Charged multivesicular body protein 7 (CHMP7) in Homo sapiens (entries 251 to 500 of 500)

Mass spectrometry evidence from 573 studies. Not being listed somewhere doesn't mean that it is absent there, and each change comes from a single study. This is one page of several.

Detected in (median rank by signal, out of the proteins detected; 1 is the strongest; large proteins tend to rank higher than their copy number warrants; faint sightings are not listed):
- medulloblastoma tumor	#3800 of 8300 (1 study)
- SaOS-2 cells	#3500 of 7000 (1 study)
- skin-derived mast cells	#2700 of 4100 (1 study)
- U1 cells (Homo sapiens with Human immunodeficiency virus 1)	#3300 of 6400 (1 study)
- AsPC-1 cells	#3400 of 6700 (1 study)
- HEK293 cells	#3500 of 7100 (26 studies, middle half 3100 to 3900)
- monocytes	#2600 of 3900 (1 study)
- BT-474 cells	#3100 of 5600 (3 studies, 2800 to 3400)
- BLM cells	#3700 of 7700 (1 study)
- HFFF2 cells	#3400 of 6700 (1 study)
- ES-2 cells	#2900 of 4800 (1 study)
- induced neurons	#3700 of 7600 (3 studies, 3200 to 4000)
- fibroblasts (Homo sapiens with human cytomegalovirus)	#3400 of 6600 (1 study)
- mature monocyte-derived dendritic cells (Homo sapiens with human herpesvirus 1)	#2600 of 3800 (1 study)
- HEL92.1.7 cells	#3200 of 5800 (1 study)
- NB4 cells	#3300 of 6000 (1 study)
- A375 cells	#3400 of 6500 (8 studies, middle half 3200 to 3600)
- A2780 cells	#3600 of 7300 (3 studies, 1300 to 3700)
- A375R cells	#3200 of 5600 (1 study)
- MCF10A cells	#3700 of 7400 (3 studies, 3600 to 3800)
- H4 cells	#3000 of 5100 (1 study)
- cerebral organoids	#3300 of 6100 (5 studies, 3200 to 3800)
- MelJuSo cells	#3500 of 6700 (1 study)
- MRC-5 cells	#3300 of 5900 (1 study)
- H9 embryonic stem cells	#2900 of 4600 (1 study)
- hESC-derived organoids	#3600 of 7200 (1 study)
- neutrophils	#3000 of 5000 (1 study)
- HepG2 cells	#3800 of 7800 (12 studies, middle half 3300 to 3900)
- CD34+ hematopoietic stem/progenitor cells	#3600 of 7000 (1 study)
- TEX cells	#3500 of 6800 (1 study)
- SK-MEL-28 cells	#4500 of 11000 (1 study)
- MDA-MB-231-LM2 cells	#3200 of 5600 (1 study)
- kidney	#3500 of 6400 (1 study)
- MCF-7 cells	#3600 of 6900 (13 studies, middle half 2900 to 4000)
- NCI-H2030 cells	#3300 of 5600 (2 studies, 2700 to 3900)
- SNU-387 cells	#3500 of 6300 (2 studies, 3200 to 3800)
- bronchoalveolar lavage fluid	#3000 of 4600 (1 study)
- lung tumor	#3700 of 6800 (2 studies, 2400 to 4900)
- liver sinusoidal endothelial cells	#3700 of 6800 (1 study)
- PSN1 cells	#4200 of 8900 (1 study)
- dermal fibroblasts	#3400 of 5800 (5 studies, 2400 to 4800)
- blood platelets	#2900 of 4100 (1 study)
- PLB-985 cells	#3400 of 5900 (1 study)
- enteroids	#3600 of 6300 (1 study)
- vertebra bone marrow	#3300 of 5400 (1 study)
- SCC13 cells	#3000 of 4400 (1 study)
- retinal pigment epithelium	#3800 of 7100 (1 study)
- DAOY cells	#3500 of 5900 (2 studies, 3100 to 3800)
- liver	#3500 of 6100 (5 studies, 1400 to 4900)
- cultured cancer cells	#4100 of 8300 (1 study)
- Ishikawa cells	#3700 of 6800 (1 study)
- hippocampal graft (Homo sapiens with Mus musculus)	#4000 of 7600 (1 study)
- T47D cells	#3400 of 5600 (5 studies, 2600 to 3500)
- OECM-1 cells	#3700 of 6700 (1 study)
- HT-29 cells	#4200 of 8300 (4 studies, 1900 to 5200)
- BJ-5ta cells	#3700 of 6400 (1 study)
- iPSC-derived microglia	#3700 of 6700 (2 studies, 3600 to 3900)
- colon organoids	#3900 of 7500 (1 study)
- neural stem cells	#4200 of 8400 (2 studies, 3100 to 5300)
- H460 cells	#3700 of 6500 (1 study)
- iPSC-derived retinal pigment epithelium	#4000 of 7600 (1 study)
- dermal lymphatic endothelial cells	#3200 of 4600 (1 study)
- right atrium	#3300 of 5200 (1 study)
- iPSC-derived midbrain dopaminergic neurons	#3800 of 6800 (2 studies, 3300 to 4400)
- breast tumor	#3500 of 5800 (2 studies, 3300 to 3800)
- pelvis	#3400 of 5400 (1 study)
- A549-ACE2 cells	#3500 of 5700 (3 studies, 1900 to 3800)
- umbilical vein endothelial cells	#3700 of 6200 (2 studies, 3300 to 4000)
- A549-ACE2 cells (Homo sapiens with Severe acute respiratory syndrome coronavirus 2)	#3500 of 5700 (3 studies, 1800 to 4000)
- UM-UC-3 cells	#3400 of 5200 (1 study)
- Panc-1 cells	#4300 of 8400 (3 studies, 2900 to 5100)
- midbrain organoids	#3700 of 6300 (1 study)
- NCI-H1568 cells	#4000 of 7200 (1 study)
- Caco-2 cells (Homo sapiens with Severe acute respiratory syndrome coronavirus 2)	#3800 of 6300 (2 studies, 3000 to 4600)
- liver endothelial cells	#4400 of 8400 (1 study)
- U251 cells	#3900 of 6600 (2 studies, 3200 to 4600)
- DKFZ-BT40 cells	#3600 of 5600 (1 study)
- skull	#3400 of 5100 (1 study)
- T-REx-293 cells	#4000 of 7100 (2 studies, 3200 to 4800)
- lung endothelial cells	#4400 of 8500 (1 study)
- DKFZ-BT66 cells	#3600 of 5700 (1 study)
- LS174T cells	#3700 of 6000 (1 study)
- blood outgrowth endothelial cells	#4400 of 8300 (1 study)
- brain endothelial cells	#4500 of 8500 (1 study)
- pelvis bone marrow	#3600 of 5500 (1 study)
- Huh7 cells (Homo sapiens with SARS coronavirus)	#3900 of 6500 (1 study)
- iPSC-derived endothelial cells	#4000 of 6700 (1 study)
- aortic endothelial cells	#4500 of 8600 (1 study)
- SW1463 cells	#4500 of 8600 (1 study)
- QBI-293 cells	#4100 of 7000 (1 study)
- pericytes (Homo sapiens with Severe acute respiratory syndrome coronavirus 2)	#4000 of 6500 (1 study)
- HFF-1 cells	#4200 of 7200 (2 studies, 3700 to 4600)
- HMC3 cells	#4400 of 8100 (2 studies, 3700 to 5100)
- pericytes (Homo sapiens with Human immunodeficiency virus 1 with Severe acute respiratory syndrome coronavirus 2)	#4000 of 6500 (1 study)
- monocyte-derived macrophages	#3700 of 5800 (2 studies, 3600 to 3900)
- pericytes	#4000 of 6500 (1 study)
- kidney endothelial cells	#4500 of 8500 (1 study)
- cervical squamous cell carcinoma cells	#3900 of 6300 (1 study)
- cardiac endothelial cells	#4500 of 8400 (1 study)
- intestinal organoid monolayers (Homo sapiens with microbial community)	#4000 of 6300 (1 study)
- A431 cells	#4500 of 7900 (1 study)
- HMy2.C1R cells	#4400 of 7700 (1 study)
- kidney cortex	#3900 of 6200 (1 study)
- fibroblasts	#4300 of 7300 (3 studies, 3000 to 4900)
- IMR-90 cells	#4300 of 7500 (1 study)
- LS1034 cells	#4500 of 7900 (1 study)
- CD8+ CAR-T cells	#4000 of 6400 (1 study)
- HFFF-TERT fibroblasts (Homo sapiens with human cytomegalovirus)	#3800 of 5800 (1 study)
- tumor	#4000 of 6200 (1 study)
- vertebra	#3800 of 5700 (1 study)
- KG-1 cells	#3900 of 6000 (1 study)
- RCC4 cells	#4000 of 6300 (1 study)
- SCaBER cells	#3700 of 5400 (1 study)
- metastatic pancreatic ductal adenocarcinoma tumor	#4300 of 7000 (1 study)
- colon goblet cells	#4200 of 6800 (1 study)
- endothelial colony forming cells	#4700 of 8300 (1 study)
- bone marrow mesenchymal stromal cells	#3900 of 5800 (1 study)
- EBC-1 cells	#4300 of 7100 (1 study)
- testis	#3900 of 5700 (1 study)
- kidney tubular epithelial cells	#5000 of 9200 (1 study)
- colorectal cancer organoids	#4100 of 6300 (2 studies)
- ARPE-19 cells	#4800 of 8300 (1 study)
- transplanted colon organoids	#4300 of 6700 (1 study)
- microglia	#4500 of 7200 (1 study)
- TT cells	#4700 of 8100 (1 study)
- A549-ACE2 cells (Homo sapiens with Severe acute respiratory syndrome-related coronavirus)	#4000 of 5700 (1 study)
- pancreas	#4200 of 6400 (2 studies, 4100 to 4300)
- TIG-3 cells	#4400 of 6700 (1 study)
- K029A cells	#4400 of 6600 (1 study)
- neural progenitor cells	#4600 of 7300 (3 studies, 3000 to 4900)
- ovarian tumor	#4900 of 8100 (2 studies, 4700 to 5100)
- OV81.2 cells	#4600 of 7200 (1 study)
- iPSC-derived cardiomyocytes	#5100 of 8800 (2 studies, 4000 to 6300)
- LPS141 cells	#4500 of 6600 (1 study)
- gastric cancer cell lines	#4800 of 7500 (1 study)
- iPSC-derived midbrain progenitor cells	#4600 of 6700 (1 study)
- SNU-423 cells	#4600 of 6600 (1 study)
- VCaP cells	#4700 of 7100 (1 study)
- trophectoderm-like cells	#5200 of 8600 (1 study)
- Caco-2 cells	#4800 of 7100 (2 studies, 4600 to 5100)
- mammary xenograft tumor (Homo sapiens with Mus musculus)	#5200 of 8100 (1 study)
- white matter	#4800 of 6900 (1 study)
- A-498 cells	#5000 of 7400 (1 study)
- iPSC-derived astrocytes (Homo sapiens with JC polyomavirus)	#5100 of 7600 (1 study)
- Merkel cell carcinoma xenograft tumor (Homo sapiens with Mus musculus)	#6400 of 11000 (1 study)
- KYSE-270 cells	#5700 of 8300 (1 study)

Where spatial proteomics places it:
- cytosol	U2OS cells, NCI-H1568 cells, Flp-In 293 cells, HEK293 cells, SGBS adipocytes, SGBS preadipocytes, CFBE41o- cells

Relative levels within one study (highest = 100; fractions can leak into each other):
- BT-549 cells 100, HCC1187 cells 75, MCF7 cells 66, LCC2 cells 57, down to HCC70 cells 39
- BT-549 cells 100, MDA-MB-468 cells 51, SUM185PE cells 46, MDA-MB-453 cells 44, down to HCC1599 cells 25
- RKO cells 100, induced pluripotent stem cells 65, HT-29 cells 26
- EOL-1 cells 100, ME-1 cells 92, MOLM-13 cells 92, OCI-AML2 cells 87, down to KG-1 cells 29
- A3 cells 100, TANOUE cells 86, Jurkat cells 76, HPB-ALL cells 64, down to HAL-01 cells 31
- COR-L24 cells 100, TT cells 30, KYSE-270 cells 13, SU.86.86 cells 5
- SK-N-AS cells 100, Jurkat cells 82, HEK293T cells 40, CAL-33 cells 31
- SK-MEL-2 cells 100, Jurkat cells 92, SK-MEL-147 cells 88, NCI-H2030 cells 79, down to A431 cells 40
- SW1990 cells 100, AsPC-1 cells 34, MIA PaCa-2 cells 23, HPAC cells 13, down to Panc 10.05 cells 4
- PH5CM-LTb1 cells 100, HLE cells 96, PH5CH-LTm cells 85, HLF cells 81, down to HuH-1 cells 49
- KURAMOCHI cells 100, JHOC-5 cells 67, SK-OV-3 cells 67, NIH:OVCAR-3 cells 63, down to OVSAHO cells 35
- fractions of neural stem cells: cytosol 100, whole 91, nucleus 43
- fractions of HEK293T cells: whole 100, REEP5-positive ER membrane vesicles 95, microsomes 52

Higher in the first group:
- 22Rv1 prostate cancer cells vs benign RWPE-1 cells, both in MEM, in human 22Rv1 prostate cancer cells vs human RWPE-1 benign prostate epithelial cells: 1.7x (n=3)
- TIMMDC1 knockout vs wild type, in human HEK293T cells: 1.5x (n=3)
- HCMV infection (48 h) vs mock, in ZAP knockout cells, in human HFF-1 foreskin fibroblasts: 2.2x (n=4)
- Torin2 (24 h) vs DMSO, in human HMC3 microglial cells: 1.5x (n=3)
- MERS-CoV infection (24 h) vs mock, in human Huh7 hepatoma cells: 1.7x (n=3)
- iPSC 201B7 vs parental dermal fibroblasts, in human induced pluripotent stem cells 201B7 vs human dermal fibroblasts HDF1388 in culture: 1.8x (n=3)
- ATP6V1E1 knockdown vs non-targeting control, in lysosomes isolated by Lyso-IP from human K562 CRISPRi cells (total lysosomal extract): 2.1x (n=3)
- LNCaP prostate cancer cells vs benign RWPE-1 cells, both in MEM, in human LNCaP prostate cancer cells vs human RWPE-1 benign prostate epithelial cells: 1.5x (n=3)
- PC3 prostate cancer cells vs benign RWPE-1 cells, both in MEM, in human PC3 prostate cancer cells vs human RWPE-1 benign prostate epithelial cells: 2.6x (n=3)
- CTCF degradation by IAA (48 h) vs untreated, in human SEM B-cell acute lymphoblastic leukemia cells carrying an auxin-inducible degron on CTCF: 1.4x (n=3)

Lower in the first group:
- PTGES3 CRISPRi knockdown vs control sgRNA, in human 22Rv1 prostate cancer cells expressing CRISPRi: 1.6x (n=3)
- EBV infection (2 days) vs uninfected, in primary B cells isolated from human peripheral blood and cultured: 1.8x (n=3)
- EBV infection (4 days) vs uninfected, in primary B cells isolated from human peripheral blood and cultured: 2.5x (n=3)
- EBV infection (7 days) vs uninfected, in primary B cells isolated from human peripheral blood and cultured: 2.9x (n=3)
- EBV infection (14 days) vs uninfected, in primary B cells isolated from human peripheral blood and cultured: 3x (n=3)
- EBV infection (28 days) vs uninfected, in primary B cells isolated from human peripheral blood and cultured: 3.7x (n=3)
- day 25 vs day 0 of differentiation, in human cerebral organoids derived from stem cells: 1.5x (n=4)
- day 43 vs day 0 of differentiation, in human cerebral organoids derived from stem cells: 1.4x (n=4)
- Torin vs DMSO, in cultured human cells (FamB set): 1.4x (n=4)
- orthochromatic stage vs polychromatophilic stage, in FACS-sorted erythroid cells from in vitro differentiation of human CD34+ hematopoietic stem and progenitor cells: 1.9x (n=4)
- Alzheimer's disease (Braak 4-6) vs non-demented controls (Braak 0-3), in frontal cortex tissue homogenates from human donors: 2.3x (n=30)
- cysteine-free medium vs complete medium (24 h), in human HEK293T cells: 2x (n=4)
- MLN4924 vs DMSO in cysteine-free medium, in human HEK293T cells: 1.6x (n=4)
- miR-940 overexpression vs control pre-miR transfection, in human HT-1080 fibrosarcoma cells: 2.8x (n=4)
- day 4 vs day 0 of neuronal differentiation, in H9 human embryonic stem cells differentiating into induced neurons by NGN2 induction: 1.4x (n=2)
- day 6 vs day 0 of neuronal differentiation, in H9 human embryonic stem cells differentiating into induced neurons by NGN2 induction: 1.4x (n=2)
- day 5 vs day 0 of doxycycline-induced NGN3 differentiation, in human NGN3-inducible iPSC-derived neurons (NGN3m line) differentiated in culture: 1.8x (n=3)
- day 9 of differentiation vs day 0 iPSCs, in human Ff-I01 iPSCs differentiated into hepatocyte-like cells in 2D culture: 1.5x (n=3)
- day 11 of differentiation vs day 0 iPSCs, in human Ff-I01 iPSCs differentiated into hepatocyte-like cells in 2D culture: 1.6x (n=3)
- day 13 of differentiation vs day 0 iPSCs, in human Ff-I01 iPSCs differentiated into hepatocyte-like cells in 2D culture: 1.8x (n=3)
- day 17 of differentiation vs day 0 iPSCs, in human Ff-I01 iPSCs differentiated into hepatocyte-like cells in 2D culture: 3.2x (n=2)
- day 21 of differentiation vs day 0 iPSCs, in human Ff-I01 iPSCs differentiated into hepatocyte-like cells in 2D culture: 1.5x (n=3)
- apical-out suspension culture vs Matrigel culture, both in differentiation medium for 6 days, in human jejunal enteroids derived from adult stem cells: 2.6x (n=4)
- differentiation day 1 (24 h) vs proliferating myoblasts (day -1), in immortalized human KM155C25 skeletal muscle satellite cells: 1.4x (n=3)
- M1 macrophages vs monocytes, in monocyte-derived myeloid cells from healthy human blood donors vs monocytes from healthy human blood donors: 2.3x (n=3)
- STARD7 shRNA knockdown vs control shRNA, in human MCF7 breast cancer cells: 1.6x (n=3)
- differentiation medium vs proliferation medium, in immortalized human skeletal muscle cells (7304.1 line) in differentiation medium vs immortalized human skeletal muscle cells (7304.1 line) in proliferation medium: 3.1x (n=3)
- day 10 vs day 1 of differentiation, with IGF1, in primary human myotubes differentiated in culture from skeletal muscle myoblasts in serum-free medium: 1.6x (n=4)
- 500 nM brequinar (7 days) vs DMSO, in human PaTu-8902 pancreatic cancer cells: 1.4x (n=3)
- 5 uM brequinar (7 days) vs DMSO, in human PaTu-8902 pancreatic cancer cells: 1.4x (n=3)
- 5 uM brequinar (24 h) vs DMSO, in human PaTu-8988T pancreatic cancer cells: 1.5x (n=3)
- ZNF217 knockout vs wild type, in human RC-K8 lymphoma cell clones: 1.6x (n=4)
- day 18 vs day 0 of neuronal induction, 3D culture, in human ReNcell neural stem cells differentiated into neurons: 1.5x (n=2)
- retinoic acid (7 days) vs vehicle, in human SH-SY5Y neuroblastoma cells: 1.8x (n=3)
- chronic vs acute stimulation at day 8, in in vitro stimulated primary human T cells: 3.2x (n=3)
- reconditioning with whole blood vs decellularized, in tissue-engineered human veins: 1.5x (n=15)

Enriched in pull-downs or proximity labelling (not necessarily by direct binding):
- RAF1 catalytic domain-TurboID vs GFP-TurboID, both serum starved for 20 h, in streptavidin pull-downs of biotinylated proteins from human cells with doxycycline-inducible TurboID fusions: 2.1x (n=3)
- IRE1α-TurboID vs V5-TurboID control, both with tunicamycin, in streptavidin pull-downs of biotinylated proteins from human HMC-1.2 mast cell leukemia cells expressing IRE1α-TurboID vs streptavidin pull-downs of biotinylated proteins from human HMC-1.2 mast cell leukemia cells expressing V5-TurboID: 4.1x (n=3)
- IRE1β-TurboID vs V5-TurboID control, both with tunicamycin, in streptavidin pull-downs of biotinylated proteins from human HMC-1.2 mast cell leukemia cells expressing IRE1β-TurboID vs streptavidin pull-downs of biotinylated proteins from human HMC-1.2 mast cell leukemia cells expressing V5-TurboID: 2.8x (n=3)
- Kv1.3-TurboID fusion pull-down vs non-TurboID control pull-down, in streptavidin pull-downs of biotinylated proteins from human Jurkat T cells: quantified only in Kv1.3-TurboID (n=3)
- NS4A BioID vs negative control, in BioID proximity-labelled proteins from human T-REx HEK293 cells: 13x (n=4)

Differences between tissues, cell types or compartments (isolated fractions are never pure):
- nucleus vs cytosol, resting cells, in Homo sapiens CD4+ T cells: 3.8x lower (n=3)
- membrane/organelle fraction vs cytosol, resting cells, in Homo sapiens CD4+ T cells: 3.1x lower (n=3)
- foreskin fibroblasts vs HS980 embryonic stem cells, in Homo sapiens: 1.3x higher (n=3)
- microsomes vs cell lysate, in human HEK293T cells expressing cleavable epitope-tagged REEP5: 2x lower (n=3)
- HT-29 cells vs iPSCs, in Homo sapiens: 2.4x lower (n=3)
- 100,000 g pellet vs 10,000 g pellet, in extracellular vesicles from conditioned medium of human Jurkat cells: 1.8x higher (n=3)
- KURAMOCHI vs OVSAHO cells, in Homo sapiens: 2.9x higher (n=6)
- KURAMOCHI vs NIHOVCAR3 cells, in Homo sapiens: 1.6x higher (n=6)
- KURAMOCHI vs CAOV3 cells, in Homo sapiens: 1.7x higher (n=6)
- nucleus vs whole cell input, in human neural stem cells: 2.2x lower (n=4)
- nucleus vs cytosol, in human neural stem cells: 2.4x lower (n=4)
- hSYN1::dTomato+ neurons vs SOX2::EGFP+ progenitors at day 60, in Homo sapiens: 1.4x higher (n=3)
- hSYN1::dTomato+ neurons vs SOX2::EGFP+ progenitors at day 90, in Homo sapiens: 1.3x higher (n=3)
- ductal organoids vs exocrine tissue, in Homo sapiens: quantified only in Ductal organoids (n=2)
- RKO cells vs iPSCs, in Homo sapiens: 1.5x higher (n=3)

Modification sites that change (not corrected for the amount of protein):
- S136 phosphorylation (Q8WUX9): 30 min anti-IgM stimulation vs unstimulated, both with DMSO solvent, in human BL-2 Burkitt lymphoma cells: 1.5x higher (n=2)
- S232 phosphorylation (Q8WUX9): 10% serum (10 min) vs untreated, in human cardiac myocytes (HCM) in culture: 2.2x lower (n=4)
- S232 phosphorylation (Q8WUX9): 10% serum (10 min) vs untreated, in human ML-1 cells: 2.5x lower (n=4)
- S410 phosphorylation (Q8WUX9): 10% serum (10 min) vs untreated, in human cardiac myocytes (HCM) in culture: 24x higher (n=4)
- S410 phosphorylation (Q8WUX9): 10% serum (10 min) vs untreated, in human DLD-1 cells: 4.9x higher (n=4)
- S410 phosphorylation (Q8WUX9): 10% serum (10 min) vs untreated, in human HaCaT cells: 13x higher (n=4)
- S410 phosphorylation (Q8WUX9): 10% serum (10 min) vs untreated, in human ML-1 cells: 4.5x higher (n=4)
- S417 phosphorylation (Q8WUX9): MRTX1257 (24 h) vs DMSO, in human NCI-H358 lung cancer cells: 1.5x lower (n=4)
- S417 phosphorylation (Q8WUX9): Salmonella infection (30 min) vs uninfected, in human HCT116 cells: 1.6x higher (n=3)
- S417 phosphorylation (Q8WUX9): cardiac progenitor cell EVs (30 min) vs PBS, in human HMEC-1 microvascular endothelial cells: 1.6x higher (n=3)
- S417 phosphorylation (Q8WUX9): activation for 6 h vs unstimulated, in human Jurkat T cells: 2.1x lower (n=3)
- S417 phosphorylation (Q8WUX9): lapatinib (24 h) vs DMSO, in human OE19 oesophageal adenocarcinoma cells: 3x lower (n=3)
- S417 phosphorylation (Q8WUX9): ZNF217 knockout vs wild type, in human RC-K8 lymphoma cell clones: 3x lower (n=4)
- S417 phosphorylation (Q8WUX9): USP7 inhibitor (2 h) vs untreated, in human retinal pigment epithelial cells: 1.3x lower (n=3)
- S417 phosphorylation (Q8WUX9): USP7 inhibitor (4 h) vs untreated, in human retinal pigment epithelial cells: 1.5x lower (n=2)
- S417 phosphorylation (Q8WUX9): 2 µM rosiglitazone vs solvent control, in differentiated human SGBS adipocytes at day 12: 2.2x higher (n=4)
- S417 phosphorylation (Q8WUX9): differentiated adipocytes (solvent) vs preadipocytes, in differentiated human SGBS adipocytes at day 12 vs human SGBS preadipocytes: 2.8x lower (n=4)
- S417 phosphorylation (Q8WUX9): SCF (8 min) vs untreated, in human skin-derived mast cells cultured from skin: 2.1x higher (n=3)
- S417 phosphorylation (Q8WUX9): SCF (30 min) vs untreated, in human skin-derived mast cells cultured from skin: 3.3x higher (n=3)
- S417 phosphorylation (Q8WUX9): SCF (8 min) vs untreated, in human skin-derived mast cells cultured from foreskin tissue: 2.1x higher (n=3)
- S417 phosphorylation (Q8WUX9): SCF (30 min) vs untreated, in human skin-derived mast cells cultured from foreskin tissue: 3.3x higher (n=3)
- S417 phosphorylation (Q8WUX9): 8 days vs 0 min of differentiation, in human pluripotent stem cells differentiating into cerebral organoids: 1.7x higher (n=4)
- S417 phosphorylation (Q8WUX9): LB-100 (4 µM, 12 h) vs untreated, in human SW-480 colorectal adenocarcinoma cells: 1.8x higher (n=4)
- S417 phosphorylation (Q8WUX9): MRTX1257 (72 h) vs DMSO, in human SW837 colorectal cancer cells: 2x lower (n=4)